Title: Oryctolagus cuniculus Elongation factor 1-alpha 1 (EEF1A1) [P68105]

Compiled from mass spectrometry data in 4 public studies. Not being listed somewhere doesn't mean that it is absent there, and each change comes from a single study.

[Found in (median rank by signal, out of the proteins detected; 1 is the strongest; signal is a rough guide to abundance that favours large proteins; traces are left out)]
* liver  no. 34 of 1100 (1 study)
* liver (Oryctolagus cuniculus with Rabbit haemorrhagic disease virus)  no. 39 of 1200 (1 study)
* seminal plasma  no. 86 of 460 (1 study)
* heart left ventricle  no. 280 of 4300 (1 study)

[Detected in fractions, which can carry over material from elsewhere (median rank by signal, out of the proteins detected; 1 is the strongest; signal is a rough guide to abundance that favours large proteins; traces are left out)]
* brain, extracellular vesicles  no. 180 of 1600 (1 study)